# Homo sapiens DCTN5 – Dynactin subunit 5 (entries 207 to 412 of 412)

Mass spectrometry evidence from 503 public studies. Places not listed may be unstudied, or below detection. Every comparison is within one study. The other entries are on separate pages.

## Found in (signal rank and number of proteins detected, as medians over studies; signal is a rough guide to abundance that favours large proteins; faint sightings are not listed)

* NCI-H660 cells [no. 4200 of 9500 (1 study)]
* SK-MEL-239 cells [no. 3000 of 4700 (1 study)]
* UM-UC-3 cells [no. 3100 of 5200 (1 study)]
* HaCaT cells [no. 3800 of 7700 (2 studies, 3600 to 4100)]
* NIH:OVCAR-3 cells [no. 3100 of 4900 (1 study)]
* H1299 cells [no. 3800 of 7500 (2 studies, 2700 to 4800)]
* THP-1 cells [no. 3400 of 6100 (5 studies, 2500 to 4800)]
* HFF-1 cells (Homo sapiens with Human betaherpesvirus 5) [no. 3100 of 5100 (1 study)]
* HUVEC [no. 3600 of 6500 (5 studies, 2300 to 3900)]
* IGROV1 cells [no. 3200 of 5200 (1 study)]
* right atrium [no. 3200 of 5200 (2 studies, 2900 to 3500)]
* heart [no. 2900 of 4200 (1 study)]
* ARPE-19 cells [no. 3600 of 6600 (2 studies, 2800 to 4400)]
* LNCaP AI cells [no. 3600 of 6700 (1 study)]
* SCaBER cells [no. 3300 of 5400 (1 study)]
* A431 cells [no. 4000 of 7900 (1 study)]
* KURAMOCHI cells [no. 3200 of 5100 (1 study)]
* HAP1 cells [no. 3800 of 7100 (9 studies, middle half 2900 to 4100)]
* RH36 cells [no. 2900 of 4300 (1 study)]
* SW480 cells [no. 4100 of 8200 (4 studies, 2800 to 5300)]
* mobilized peripheral blood CD34+ cells [no. 4100 of 8300 (1 study)]
* BE(2)-C cells [no. 3900 of 7400 (1 study)]
* prostate cancer cells [no. 4400 of 9600 (1 study)]
* A375R cells [no. 3400 of 5600 (1 study)]
* HEK293 cells [no. 3900 of 7400 (20 studies, middle half 3000 to 4300)]
* A2780 cells [no. 3900 of 7300 (3 studies, 1200 to 4200)]
* HEK293A cells [no. 3000 of 4400 (1 study)]
* embryonic stem cells [no. 4100 of 8100 (4 studies, 1700 to 4500)]
* RCC4 cells [no. 3600 of 6300 (1 study)]
* OCI-Ly1 cells [no. 4100 of 7900 (1 study)]
* BT-549 cells [no. 3900 of 7200 (2 studies, 3500 to 4300)]
* OVSAHO cells [no. 3200 of 5000 (1 study)]
* A549 cells (Homo sapiens with Severe acute respiratory syndrome coronavirus 2) [no. 3500 of 6000 (2 studies, 3000 to 4100)]
* carotid atherosclerotic plaque [no. 3100 of 4400 (1 study)]
* SaOS-2 cells [no. 3800 of 7000 (1 study)]
* leukemic stem/progenitor cells [no. 4100 of 7800 (1 study)]
* MRC-5 cells (Homo sapiens with Simian adenovirus Y25 with Severe acute respiratory syndrome coronavirus 2) [no. 3500 of 5900 (1 study)]
* PC-3 cells [no. 4000 of 7600 (3 studies, 2700 to 5200)]
* MCF10A cells [no. 4000 of 7400 (3 studies, 3000 to 4800)]
* synovial membrane [no. 3900 of 7000 (1 study)]
* cortical organoids [no. 3400 of 5500 (2 studies, 3100 to 3800)]
* Ewing sarcoma xenograft tumors (Homo sapiens with Mus musculus) [no. 3500 of 5600 (1 study)]
* SKOV3-IP1 cells [no. 3700 of 6300 (1 study)]
* A549 cells (Homo sapiens with Human adenovirus C serotype 5) [no. 3500 of 5600 (1 study)]
* A549 cells (Homo sapiens with Influenza B virus) [no. 3400 of 5300 (1 study)]
* HaCaT cells (Homo sapiens with Human alphaherpesvirus 1) [no. 3600 of 5800 (1 study)]
* Ramos cells [no. 3500 of 5500 (2 studies, 3100 to 4000)]
* germinal vesicle oocytes [no. 3700 of 6000 (1 study)]
* HFFF2 cells [no. 4000 of 6700 (1 study)]
* liver [no. 3700 of 5800 (2 studies, 3600 to 3800)]
* HFFF-TERT fibroblasts (Homo sapiens with human cytomegalovirus) [no. 3700 of 5800 (1 study)]
* iPSC-derived neural cells [no. 4500 of 8300 (1 study)]
* HT-29 cells [no. 4500 of 8300 (4 studies, 3700 to 4700)]
* enteroids [no. 3900 of 6300 (1 study)]
* myocardium [no. 3800 of 6000 (1 study)]
* THP-1 macrophages [no. 3700 of 5600 (4 studies, 1500 to 4100)]
* ovarian tumor [no. 4400 of 8100 (2 studies, 4400 to 4500)]
* THP-1 macrophages (Homo sapiens with Vaccinia virus) [no. 4200 of 7200 (1 study)]
* pericytes [no. 4000 of 6500 (1 study)]
* LM2 cells [no. 4200 of 7100 (1 study)]
* mammary xenograft tumor (Homo sapiens with Mus musculus) [no. 4500 of 8100 (1 study)]
* WM239A cells [no. 4200 of 7100 (1 study)]
* MIA PaCa-2 cells [no. 4000 of 6500 (6 studies, 2000 to 4500)]
* left atrium [no. 3600 of 5300 (1 study)]
* iPSC-derived midbrain progenitor cells [no. 4100 of 6700 (1 study)]
* induced pluripotent stem cells [no. 4400 of 7800 (9 studies, middle half 3200 to 4600)]
* kidney cortex [no. 3900 of 6200 (1 study)]
* iPSC-derived neuronal cells [no. 4400 of 7600 (1 study)]
* cultured adipocytes [no. 3900 of 6000 (1 study)]
* bronchial epithelial cells (Homo sapiens with Severe acute respiratory syndrome coronavirus 2) [no. 3700 of 5400 (1 study)]
* HFFF2 cells (Homo sapiens with Human betaherpesvirus 5) [no. 4200 of 6800 (1 study)]
* liver sinusoidal endothelial cells [no. 4200 of 6800 (1 study)]
* EBC-1 cells [no. 4300 of 7100 (1 study)]
* stem cell-derived cerebral organoids [no. 3800 of 5600 (1 study)]
* iPSC-derived endothelial cells [no. 4200 of 6700 (1 study)]
* intestinal epithelial cell monolayers [no. 3800 of 5500 (1 study)]
* hippocampal graft (Homo sapiens with Mus musculus) [no. 4500 of 7600 (1 study)]
* ovarian clear cell carcinoma cells [no. 4000 of 6100 (1 study)]
* GP2d cells [no. 4200 of 6700 (1 study)]
* kidney tubulointerstitium [no. 4300 of 6800 (1 study)]
* SW1463 cells [no. 4900 of 8600 (1 study)]
* NALM-6 cells [no. 4700 of 8100 (1 study)]
* U1 cells (Homo sapiens with Human immunodeficiency virus 1) [no. 4200 of 6400 (1 study)]
* embryoid bodies [no. 4500 of 7200 (1 study)]
* 293T cells [no. 4600 of 7600 (1 study)]
* MCF7 and T47D cells [no. 4600 of 7400 (1 study)]
* A549 cells (Homo sapiens with Simian adenovirus Y25 with Severe acute respiratory syndrome coronavirus 2) [no. 4300 of 6400 (1 study)]
* peripheral blood mononuclear cells [no. 4200 of 6100 (2 studies, 4000 to 4400)]
* A549-hACE2 cells [no. 4400 of 6700 (1 study)]
* EA.hy926 cells [no. 4800 of 7900 (2 studies, 4200 to 5400)]
* Huh7 cells [no. 4700 of 7600 (7 studies, 2800 to 6600)]
* CD8+ CAR-T cells [no. 4300 of 6400 (1 study)]
* 293T cells (Homo sapiens with Severe acute respiratory syndrome coronavirus 2) [no. 4700 of 7600 (1 study)]
* pericytes (Homo sapiens with Severe acute respiratory syndrome coronavirus 2) [no. 4400 of 6500 (1 study)]
* intestinal organoid monolayers (Homo sapiens with microbial community) [no. 4300 of 6300 (1 study)]
* U937 cells [no. 4400 of 6400 (1 study)]
* iPSC-derived cardiomyocytes [no. 4300 of 6200 (3 studies, 2500 to 5400)]
* pericytes (Homo sapiens with Human immunodeficiency virus 1 with Severe acute respiratory syndrome coronavirus 2) [no. 4400 of 6500 (1 study)]
* fibroblasts (Homo sapiens with Human betaherpesvirus 5) [no. 4500 of 6900 (1 study)]
* 1BR3-hTERT cells [no. 4700 of 7400 (1 study)]
* colorectal cancer organoids [no. 4300 of 6200 (1 study)]
* DAOY cells [no. 4600 of 7000 (1 study)]
* A549-hACE2 cells (Homo sapiens with Severe acute respiratory syndrome coronavirus 2) [no. 4500 of 6700 (1 study)]
* hepatic stellate cells [no. 4400 of 6400 (1 study)]
* Ewing sarcoma cells [no. 4700 of 7300 (1 study)]
* 22Rv1 cells [no. 4700 of 7300 (1 study)]
* CD34+ hematopoietic stem/progenitor cells [no. 4700 of 7000 (1 study)]
* lentoid bodies [no. 5200 of 8700 (1 study)]
* medulloblastoma [no. 5000 of 7700 (2 studies, 4700 to 5200)]
* cancer cell lines [no. 4900 of 7300 (1 study)]
* NCI-H1568 cells [no. 4800 of 7200 (1 study)]
* colon organoids [no. 4900 of 7500 (1 study)]
* Huh7 cells (Homo sapiens with MERS coronavirus) [no. 4700 of 6900 (1 study)]
* SW620 cells [no. 5200 of 7900 (1 study)]
* medulloblastoma tumor [no. 5300 of 8300 (1 study)]
* H441 cells [no. 5100 of 7600 (1 study)]
* NCI-H929 cells [no. 5400 of 8500 (1 study)]
* Huh7 cells (Homo sapiens with Severe acute respiratory syndrome coronavirus 2) [no. 5100 of 7600 (1 study)]
* SNU-C5 cells (Homo sapiens with Escherichia coli) [no. 5700 of 9100 (1 study)]
* TT cells [no. 5400 of 8100 (1 study)]
* SNU-C5 cells [no. 5400 of 8000 (1 study)]
* iPSC-derived retinal pigment epithelium [no. 5200 of 7600 (1 study)]
* LS180 cells [no. 6300 of 11000 (1 study)]
* 1321N1 cells [no. 6400 of 11000 (1 study)]
* LS1034 cells [no. 5500 of 7900 (1 study)]
* JJN-3 cells [no. 5800 of 8400 (1 study)]
* head and neck squamous cell carcinoma tumor [no. 6400 of 9200 (1 study)]
* MDA-MB-468 cells [no. 7100 of 11000 (1 study)]
* SK-MEL-28 cells [no. 7200 of 11000 (1 study)]

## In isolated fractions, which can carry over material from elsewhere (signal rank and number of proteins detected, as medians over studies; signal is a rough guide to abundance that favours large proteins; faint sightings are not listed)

* IMR-90 cells, insoluble fraction [no. 62 of 7300 (1 study)]
* iPSC-derived motor neurons, synaptosomes [no. 850 of 3300 (1 study)]
* Jurkat cells, extracellular vesicles [no. 1000 of 3600 (1 study)]

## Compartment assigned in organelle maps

* cytosol, including cytoskeleton [HCC827 cells, NCI-H322 cells]
* cytosol [NCI-H2009 cells, HEK293 cells]

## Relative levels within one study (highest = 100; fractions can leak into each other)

* foreskin fibroblasts 100, embryoid bodies 54, induced pluripotent stem cells 48
* RKO cells 100, induced pluripotent stem cells 78, HT-29 cells 52
* SNU-387 cells 100, HLE cells 77, Hep3B cells 72, PH5CH hepatocytes 72, down to SNU-182 cells 43
* Panc 10.05 cells 100, AsPC-1 cells 86, PANC-1 cells 82, HPAC cells 67, down to SW1990 cells 46
* SNU-387 cells 100, PH5CH-LTm cells 98, PH5CM-LTb1 cells 89, HLE cells 79, down to SNU-182 cells 44
* fractions of neural stem cells: cytosol 100, whole 88, nucleus 47
* fractions of HEK293T cells: SEC61b-positive ER membrane vesicles 100, microsomes 96, whole 56

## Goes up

* dBET6-resistant vs parental — human A1847 ovarian cancer cells — quantified only in dBET6-resistant (n=4)
* gefitinib (48 h) vs untreated, both with control siRNA — human A431 epidermoid carcinoma cells — 1.6x (n=3)
* day 25 vs day 0 of differentiation — human cerebral organoids derived from stem cells — 1.6x (n=4)
* day 43 vs day 0 of differentiation — human cerebral organoids derived from stem cells — 1.9x (n=4)
* day 70 vs day 0 of differentiation — human cerebral organoids derived from stem cells — 2.1x (n=4)
* day 120 vs day 0 of differentiation — human cerebral organoids derived from stem cells — 2x (n=4)
* 14 days of differentiation (PBS) vs undifferentiated — human neural stem cells differentiated in culture for 14 days vs human neural stem cells in culture — 2.2x (n=3)
* USP18 knockout vs wild type, both treated with IFN — human HAP1 cells — 2.4x (n=3)
* IFNα2a vs untreated, in USP18 knockout — human HAP1 cells — 3x (n=3)
* indisulam (24 h) vs DMSO — human HCT116 cells — 1.7x (n=6)
* day 7 vs day 0 of differentiation — human imBMEP-A immortalized bone marrow erythroid progenitor cells — 1.6x (n=8)
* Ngn2-induced neurons (18 days) vs hiPSCs — human hiPSC-derived Ngn2-induced neurons vs human hiPSCs — 3.8x (n=2)
* day 2 vs day 0 of neuronal differentiation — H9 human embryonic stem cells differentiating into induced neurons by NGN2 induction — 1.4x (n=2)
* day 4 vs day 0 of neuronal differentiation — H9 human embryonic stem cells differentiating into induced neurons by NGN2 induction — 1.4x (n=2)
* day 6 vs day 0 of neuronal differentiation — H9 human embryonic stem cells differentiating into induced neurons by NGN2 induction — 1.6x (n=2)
* day 8 vs day 0 of neuronal differentiation — H9 human embryonic stem cells differentiating into induced neurons by NGN2 induction — 1.8x (n=2); this study has 3 more such comparisons
* 9 days of differentiation vs undifferentiated iPSCs — human iPSC-derived NGN2-induced glial-free excitatory neurons (igNeurons) differentiated from iPSCs — 3.7x (n=3)
* day 40 neurons vs undifferentiated iPSCs — human iPSC-derived NGN2-induced glial-free excitatory neurons (igNeurons) differentiated from iPSCs — 4.5x (n=3)
* day 7 of neuronal induction vs undifferentiated iPSCs — human iPSC-derived cells carrying doxycycline-inducible NGN2, cultured feeder-free — 3.2x (n=3)
* day 14 of neuronal induction vs undifferentiated iPSCs — human iPSC-derived cells carrying doxycycline-inducible NGN2, cultured feeder-free — 2.9x (n=3)
* day 60 vs day 5 of maturation, wild type — human iPSC-derived cardiomyocytes — 4.2x (n=3)
* day 60 vs day 5 of maturation, cTnC D65A mutant — human iPSC-derived cardiomyocytes — 7.8x (n=3)
* day 3 of neuronal differentiation vs undifferentiated iPSCs — human KOLF2.1J iPSCs differentiated into neurons in culture — 1.8x (n=5)
* day 7 of neuronal differentiation vs undifferentiated iPSCs — human KOLF2.1J iPSCs differentiated into neurons in culture — 4.8x (n=5)
* day 10 of neuronal differentiation vs undifferentiated iPSCs — human KOLF2.1J iPSCs differentiated into neurons in culture — 6.3x (n=5)
* day 14 of neuronal differentiation vs undifferentiated iPSCs — human KOLF2.1J iPSCs differentiated into neurons in culture — 6.4x (n=5); this study has 2 more such comparisons
* day 5 vs day 0 of doxycycline-induced NGN3 differentiation — human NGN3-inducible iPSC-derived neurons (NGN3m line) differentiated in culture — 3.3x (n=3)
* day 5 vs day 3 of doxycycline-induced NGN3 differentiation — human NGN3-inducible iPSC-derived neurons (NGN3m line) differentiated in culture — 2x (n=3)
* day 4 of differentiation vs day 0 iPSCs — human Ff-I01 iPSCs differentiated into hepatocyte-like cells in 2D culture — 1.4x (n=2)
* day 15 of differentiation vs day 0, wild type — human LUHMES cells differentiated towards neurons in culture — 2.7x (n=3)
* FGF2 (24 h) vs control — human MCF-7 breast cancer cells — 1.8x (n=3)
* FGF4 (24 h) vs control — human MCF-7 breast cancer cells — 1.7x (n=3)
* palbociclib (7 days) vs DMSO, in serum-containing medium — human MDA-MB-231 breast cancer cells — 1.4x (n=2)
* palbociclib (7 days) vs DMSO, serum-free medium for the last 24 h — human MDA-MB-231 breast cancer cells — 1.3x (n=3)
* IGF1 supplementation vs none, day 8 of differentiation — primary human myotubes differentiated in culture from skeletal muscle myoblasts in serum-free medium — 2.3x (n=4)
* IGF1 supplementation vs none, day 9 of differentiation — primary human myotubes differentiated in culture from skeletal muscle myoblasts in serum-free medium — 1.6x (n=4)
* day 3 vs day 0 of neuronal induction, 2D culture — human ReNcell neural stem cells differentiated into neurons — 1.5x (n=2)
* day 8 vs day 0 of neuronal induction, 2D culture — human ReNcell neural stem cells differentiated into neurons — 1.6x (n=2)
* day 18 vs day 0 of neuronal induction, 2D culture — human ReNcell neural stem cells differentiated into neurons — 1.6x (n=2)
* palbociclib alone (enlarged) vs palbociclib plus Torin1 for 6 days — human RPE1 cells arrested in G1 with palbociclib — 1.4x (n=3)
* retinoic acid (7 days) vs vehicle — human SH-SY5Y neuroblastoma cells — 1.6x (n=3)
* retinoic acid in 3% FBS for 6 days vs undifferentiated — human SH-SY5Y neuroblastoma cells — 2.3x (n=3)
* retinoic acid then retinoic acid plus TPA in 3% FBS for 6 days vs undifferentiated — human SH-SY5Y neuroblastoma cells — 1.6x (n=3)
* 500 nM decitabine vs untreated — human SKOV3-IP1 ovarian cancer cells — 1.5x (n=3)
* 8 days vs 0 min of differentiation — human pluripotent stem cells differentiating into cerebral organoids — 1.4x (n=4)

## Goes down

* SARS-CoV-2 infection vs mock — primary human brain astrocytes cultured from healthy cortical tissue — 1.5x (n=3)
* HIV-1 and SARS-CoV-2 co-infection vs mock — primary human brain astrocytes cultured from healthy cortical tissue — 1.6x (n=3)
* iPSC 201B7 vs parental dermal fibroblasts — human induced pluripotent stem cells 201B7 vs human dermal fibroblasts HDF1388 in culture — 2x (n=3)
* 5 uM brequinar (24 h) vs DMSO — human PaTu-8902 pancreatic cancer cells — 1.4x (n=3)
* MZ1-resistant vs parental — human SUM159 breast cancer cells — 2.5x (n=4)

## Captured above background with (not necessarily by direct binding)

* StcE E447D pull-down vs unenriched lysate — StcE E447D mucin pull-downs from human Capan-2 pancreatic cancer cell lysate vs human Capan-2 pancreatic cancer cell lysate — 18x (n=3)
* E273T envelope pull-down vs control pull-down — anti-FLAG pull-downs from human HaCaT keratinocytes expressing FLAG-tagged dengue virus envelope protein — quantified only in HaCaT E273T (n=3)
* endocytosed biotinylated capture vs control capture, hypoxia — streptavidin pull-downs from patient-derived glioblastoma culture U3017MG — quantified only in Endocytosed hypoxia (n=3)

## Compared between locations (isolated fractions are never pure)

* nucleus vs cytosol, resting cells — Homo sapiens CD4+ T cells — 3.5x lower (n=3)
* membrane/organelle fraction vs cytosol, resting cells — Homo sapiens CD4+ T cells — 2.9x lower (n=3)
* isolated cerebral vessels vs bulk cortical tissue — cortical brain tissue of healthy adult humans — 2.2x lower (n=4)
* fibroblasts vs iPSCs — Homo sapiens — 2x higher (n=3)
* foreskin fibroblasts vs H9 embryonic stem cells — Homo sapiens — 1.4x higher (n=3)
* foreskin fibroblasts vs HS980 embryonic stem cells — Homo sapiens — 1.5x higher (n=3)
* nuclear fraction vs cytoplasmic fraction — Homo sapiens HEK293F cells — 1.7x lower (n=4)
* microsomes vs cell lysate — human HEK293T cells expressing cleavable epitope-tagged SEC61b — 1.6x higher (n=3)
* HT-29 cells vs iPSCs — Homo sapiens — 1.5x lower (n=3)
* nucleus vs whole cell input — human neural stem cells — 1.9x lower (n=4)
* nucleus vs cytosol — human neural stem cells — 2.2x lower (n=4)
* hSYN1::dTomato+ neurons vs SOX2::EGFP+ progenitors at day 60 — Homo sapiens — 1.4x higher (n=3)